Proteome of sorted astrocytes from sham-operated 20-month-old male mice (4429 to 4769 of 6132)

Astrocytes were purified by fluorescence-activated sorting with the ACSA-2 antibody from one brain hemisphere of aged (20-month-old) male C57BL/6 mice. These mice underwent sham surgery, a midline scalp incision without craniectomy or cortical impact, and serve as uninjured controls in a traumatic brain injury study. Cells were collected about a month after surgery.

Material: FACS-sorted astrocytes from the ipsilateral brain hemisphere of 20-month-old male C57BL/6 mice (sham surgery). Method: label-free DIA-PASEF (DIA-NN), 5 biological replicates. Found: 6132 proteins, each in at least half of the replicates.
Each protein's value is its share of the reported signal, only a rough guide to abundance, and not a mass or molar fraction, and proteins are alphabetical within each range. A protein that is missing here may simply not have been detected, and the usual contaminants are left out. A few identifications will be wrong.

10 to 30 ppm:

| Symbol | Protein id |
| --- | --- |
| Abcf2 | Q99LE6 |
| Acan | Q61282 |
| Acbd6 | Q9D061 |
| Acsm3 | Q3UNX5 |
| Actr5 | Q80US4 |
| Adam22 | Q9R1V6 |
| Adar | Q99MU3 |
| Agfg2 | Q80WC7 |
| Ago3 | Q8CJF9 |
| Akap10 | O88845 |
| Aldh1b1 | Q9CZS1 |
| Alkbh5 | Q3TSG4 |
| Ankle2 | Q6P1H6 |
| Ap3s1 | Q9DCR2 |
| Arf2 | Q8BSL7 |
| Arfip2 | Q8K221 |
| Arhgap32 | Q811P8 |
| Arhgef10l | A2AWP8 |
| Armc6 | Q8BNU0 |
| Armt1 | A6H630 |
| Asah2 | Q9JHE3 |
| Asdurf | A0A494BB10 |
| Atn1 | O35126 |
| Atp2b3 | A2ALL9 |
| Atp6v1g2 | Q9WTT4 |
| Atxn1l | P0C7T6 |
| Aup1 | P70295 |
| B4galt4 | Q9JJ04 |
| Baz2a | Q91YE5 |
| Bcs1l | Q9CZP5 |
| Becn1 | O88597 |
| Bloc1s5 | Q8R015 |
| Brcc3 | P46737 |
| Brpf1 | B2RRD7 |
| Bst2 | Q8R2Q8 |
| C1qa | P98086 |
| C1qtnf4 | Q8R066 |
| C4b | P01029 |
| Camsap2 | Q8C1B1 |
| Casp3 | P70677 |
| Cbln2 | Q8BGU2 |
| Ccdc25 | Q78PG9 |
| Ccdc43 | Q9CR29 |
| Ccdc51 | Q3URS9 |
| Ccdc97 | Q9DBT3 |
| Cd38 | P56528 |
| Cd63 | P41731 |
| Cdh13 | Q9WTR5 |
| Cep120 | Q7TSG1 |
| Cep131 | Q62036 |
| Cfap410 | Q8C6G1 |
| Cgnl1 | Q6AW69 |
| Cisd2 | Q9CQB5 |
| Cisd3 | B1AR13 |
| Clip4 | Q8CI96 |
| Cln5 | Q3UMW8 |
| Clstn3 | Q99JH7 |
| Cntnap1 | O54991 |
| Cntrl | A2AL36 |
| Cog3 | Q8CI04 |
| Cops7b | Q8BV13 |
| Copz2 | Q9JHH9 |
| Coq10a | A0A1W2P7G5 |
| Coq4 | Q8BGB8 |
| Cpeb3 | Q7TN99 |
| Crbn | Q8C7D2 |
| Crebrf | Q8CDG5 |
| Crtc1 | Q68ED7 |
| Ctif | Q6PEE2 |
| Cyb5r1 | Q9DB73 |
| Cyhr1 | Q9QXA1 |
| Cyp2c29 | Q64458 |
| Dab2 | P98078 |
| Daxx | O35613 |
| Dcaf5 | Q80T85 |
| Ddx27 | Q921N6 |
| Ddx41 | Q91VN6 |
| Decr2 | Q9WV68 |
| Dennd5a | Q6PAL8 |
| Dhodh | O35435 |
| Dhx16 | G3X8X0 |
| Dhx8 | A2A4P0 |
| Dlg3 | P70175 |
| Dnaaf9 | Q7TT23 |
| Dnai1 | Q8C0M8 |
| Dnai2 | A2AC93 |
| Dnajb13 | Q80Y75 |
| Dnajc1 | Q61712 |
| Dpp6 | Q9Z218 |
| Dydc2 | Q9D3X8 |
| Edem3 | Q2HXL6 |
| Eed | Q921E6 |
| Eef2k | O08796 |
| Efhd1 | Q9D4J1 |
| Eif4e2 | Q8BMB3 |
| Elovl2 | Q9JLJ4 |
| Elp2 | Q91WG4 |
| Emg1 | O35130 |
| Erbin | Q80TH2 |
| Ercc1 | P07903 |
| Etnk1 | Q9D4V0 |
| Etv6 | P97360 |
| Evi5 | P97366 |
| Evi5l | H3BJ67 |
| Exd2 | Q8VEG4 |
| Exoc6b | A6H5Z3 |
| F8a1 | Q00558 |
| Faf1 | P54731 |
| Fam114a2 | Q8VE88 |
| Fbxo28 | Q8BIG4 |
| Fbxw11 | Q5SRY7 |
| Fez1 | Q8K0X8 |
| Fgb | Q8K0E8 |
| Fggy | A2AJL3 |
| Fhip2a | Q8CDM8 |
| Fmr1 | P35922 |
| Foxj3 | Q8BUR3 |
| Fry | E9Q8I9 |
| Fsd1 | Q7TPM6 |
| Fxyd6 | Q9D164 |
| Gabbr2 | Q80T41 |
| Gfm2 | Q8R2Q4 |
| Gnpnat1 | Q9JK38 |
| Gpatch1 | Q9DBM1 |
| Gramd1b | Q80TI0 |
| Gria1 | P23818 |
| Gtpbp1 | O08582 |
| Gucy1b1 | O54865 |
| H6pd | Q8CFX1 |
| Hdac4 | Q6NZM9 |
| Hdac5 | Q9Z2V6 |
| Hdac6 | Q9Z2V5 |
| Hectd1 | Q69ZR2 |
| Herc4 | Q6PAV2 |
| Hhatl | Q9D1G3 |
| Hira | Q61666 |
| Hmgn3 | Q9DCB1 |
| Homer3 | Q99JP6 |
| Hp | Q61646 |
| Hspg2 | Q05793 |
| Ift122 | Q6NWV3 |
| Ift70b | Q9CY00 |
| Igkv1-110 | A0A0B4J1I0 |
| Igsf11 | P0C673 |
| Ing4 | Q8C0D7 |
| Inip | Q3TXT3 |
| Inpp5a | Q7TNC9 |
| Insr | P15208 |
| Ints2 | Q80UK8 |
| Ints3 | Q7TPD0 |
| Ints5 | Q8CHT3 |
| Ints9 | Q8K114 |
| Ipo4 | Q8VI75 |
| Itih3 | Q61704 |
| Itpr1 | P11881 |
| Itpr3 | P70227 |
| Ivns1abp | Q920Q8 |
| Jak1 | P52332 |
| Josd2 | Q9CR30 |
| Jund | P15066 |
| Kat7 | Q5SVQ0 |
| Kcnj16 | Q9Z307 |
| Kidins220 | A0A1Y7VME9 |
| Kif13a | Q9EQW7 |
| Kif5c | P28738 |
| Kifc3 | O35231 |
| Klf3 | Q60980 |
| Ldlr | P35951 |
| Lifr | P42703 |
| Limk2 | O54785 |
| Lrch3 | Q8BVU0 |
| Magi2 | Q9WVQ1 |
| Man1a2 | P39098 |
| Manba | Q8K2I4 |
| Mapk4 | Q6P5G0 |
| Meaf6 | Q2VPQ9 |
| Med14 | A2ABV5 |
| Med23 | Q80YQ2 |
| Mfn2 | Q80U63 |
| Mfsd1 | Q9DC37 |
| Mgat2 | Q921V5 |
| Mib2 | Q8R516 |
| Mllt1 | Q9ERL0 |
| Mlst8 | Q9DCJ1 |
| Mpdu1 | Q9R0Q9 |
| Mprip | P97434 |
| Mrpl11 | Q9CQF0 |
| Mrpl23 | O35972 |
| Mrpl24 | Q9CQ06 |
| Mrpl40 | Q9Z2Q5 |
| Mrps21 | P58059 |
| Mrps31 | Q61733 |
| Mrps35 | Q8BJZ4 |
| Msl3 | Q9WVG9 |
| Mthfd2 | P18155 |
| Myo5a | Q99104 |
| Myo7a | P97479 |
| N4bp2l2 | Q8JZS6 |
| Naa35 | Q6PHQ8 |
| Nat2 | P50295 |
| Nbas | E9Q411 |
| Nbn | Q9R207 |
| Ncan | P55066 |
| Nck2 | O55033 |
| Ncoa6 | Q9JL19 |
| Ndst1 | Q3UHN9 |
| Nelfe | P19426 |
| Neo1 | P97798 |
| Nf1 | Q04690 |
| Nkap | Q9D0F4 |
| Nkapd1 | D3YWF5 |
| Nol4 | P60954 |
| Nol6 | Q8R5K4 |
| Nop2 | Q922K7 |
| Nr1h5 | A0A0G2JDF2 |
| Nrdc | Q8BHG1 |
| Nudcd1 | Q6PIP5 |
| Numb | Q9QZS3 |
| Nxt2 | Q3UNA4 |
| Optn | Q8K3K8 |
| Oscp1 | Q8BHW2 |
| Pacs2 | Q3V3Q7 |
| Pah | P16331 |
| Palmd | Q9JHU2 |
| Paxx | Q8K0Y7 |
| Pdcl3 | Q8BVF2 |
| Pdgfrb | P05622 |
| Peli2 | Q8BST6 |
| Pgap1 | Q3UUQ7 |
| Pgm5 | Q8BZF8 |
| Phf12 | Q5SPL2 |
| Phf21a | Q6ZPK0 |
| Phip | Q8VDD9 |
| Pik3c3 | Q6PF93 |
| Pikfyve | Q9Z1T6 |
| Pkn1 | P70268 |
| Pltp | P55065 |
| Polr3c | Q9D483 |
| Polr3e | Q9CZT4 |
| Pomgnt1 | Q91X88 |
| Prcc | Q9EQC8 |
| Prelid3a | Q8VE85 |
| Prelp | Q9JK53 |
| Prex2 | Q3LAC4 |
| Prkaa1 | Q5EG47 |
| Pter | Q60866 |
| Pum3 | Q8BKS9 |
| Pus7 | Q91VU7 |
| Q8WUR0 | Q8WUR0 |
| Q9CPS8 | Q9CPS8 |
| Q9CYS6 | Q9CYS6 |
| Qrsl1 | Q9CZN8 |
| Rab12 | P35283 |
| Rab22a | P35285 |
| Rabgef1 | Q9JM13 |
| Rabl2 | E9Q9D5 |
| Ralgapa1 | Q6GYP7 |
| Ramac | Q9CQY2 |
| Rbm24/Rbm38 | D3Z4I3 |
| Rbp2 | Q08652 |
| Rcan2 | Q9JHG2 |
| Retreg2 | Q6NS82 |
| Rfc1 | P35601 |
| Riox2 | Q8CD15 |
| Rmc1 | Q8VC42 |
| Rmdn2 | Q8BSE0 |
| Rps6ka4 | Q9Z2B9 |
| Rrp9 | Q91WM3 |
| Rtf1 | A2AQ19 |
| S100a9 | P31725 |
| Sbf2 | E9PXF8 |
| Scaf1 | Q5U4C3 |
| Sclt1 | G5E861 |
| Sdr39u1 | Q5M8N4 |
| Sdr9c7 | Q8K3P0 |
| Sds | Q8VBT2 |
| Senp7 | Q8BUH8 |
| Serinc1 | Q9QZI8 |
| Serpinb10 | Q8K1K6 |
| Setd1a | E9PYH6 |
| Sgip1 | Q8VD37 |
| Sh2b1 | Q91ZM2 |
| Sin3b | Q62141 |
| Slc25a46 | Q9CQS4 |
| Slc30a5 | Q8R4H9 |
| Slc37a4 | A0A1L1SUI3 |
| Slc39a10 | Q6P5F6 |
| Slc44a1 | Q6X893 |
| Slc4a1ap | E9PX68 |
| Slc9a6 | A1L3P4 |
| Smad2 | Q62432 |
| Sspo | Q8CG65 |
| St6galnac5 | Q9QYJ1 |
| Stk25 | Q9Z2W1 |
| Sts | P50427 |
| Stx6 | Q9JKK1 |
| Stx8 | O88983 |
| Stxbp4 | Q9WV89 |
| Suz12 | Q80U70 |
| Synrg | Q5SV85 |
| Tada1 | Q99LM9 |
| Tapbp | Q9R233 |
| Tbc1d10b | Q8BHL3 |
| Tbp/Tbpl2 | P29037 |
| Tdrd3 | Q91W18 |
| Tdrd7 | Q8K1H1 |
| Tifa | Q793I8 |
| Tle3 | Q08122 |
| Tle5 | P63002 |
| Tmem126a | Q9D8Y1 |
| Tmem214 | Q8BM55 |
| Tomm40l | Q9CZR3 |
| Tpbg | Q9Z0L0 |
| Tpcn1 | Q9EQJ0 |
| Trappc1 | Q5NCF2 |
| Trappc5 | Q9CQA1 |
| Trim32 | Q8CH72 |
| Tsen34 | Q8BMZ5 |
| Tspyl1 | O88852 |
| Ttc21a | Q8C0S4 |
| Ttyh2 | Q3TH73 |
| Tubgcp3 | P58854 |
| Tulp3 | O88413 |
| Txndc15 | Q6P6J9 |
| Ube2g1 | P62254 |
| Ube4a | E9Q735 |
| Ubxn6 | Q99PL6 |
| Usp15 | Q8R5H1 |
| Usp8 | Q80U87 |
| Vezf1 | Q5SXC4 |
| Vgll4 | Q80V24 |
| Vmac | Q8BP01 |
| Vps51 | Q3UVL4 |
| Vps52 | Q8C754 |
| Vti1a | O89116 |
| Wiz | O88286 |
| Xiap | Q60989 |
| Yars2 | Q8BYL4 |
| Znf346 | Q9R0B7 |
| Znf385a | Q8VD12 |
| Zyx | Q62523 |